== Rattus norvegicus Fbxo38, F-box protein 38 [D3ZIK8] ==

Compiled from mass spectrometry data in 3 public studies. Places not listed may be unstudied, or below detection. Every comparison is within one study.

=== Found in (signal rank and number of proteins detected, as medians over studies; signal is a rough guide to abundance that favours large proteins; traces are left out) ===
neurointermediate lobe of pituitary	#3700 of 7800 (1 study)
INS-1E cells	#4900 of 10000 (1 study)
NR8383 cells	#4100 of 6000 (1 study)

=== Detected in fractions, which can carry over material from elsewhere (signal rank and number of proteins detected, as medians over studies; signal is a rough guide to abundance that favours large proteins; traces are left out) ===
INS-1E cells, nucleus	#2600 of 9300 (1 study)

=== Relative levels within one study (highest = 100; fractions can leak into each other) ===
fractions of INS-1E cells: nucleus 100, membranes 72, whole 31, cytoplasm 18

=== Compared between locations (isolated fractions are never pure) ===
cytoplasm vs total lysate, in Rattus norvegicus INS-1E cells: 2.4-fold lower (n=3)
membrane fraction vs total lysate, in Rattus norvegicus INS-1E cells: 1.9-fold higher (n=3)
nucleus vs total lysate, in Rattus norvegicus INS-1E cells: 3-fold higher (n=3)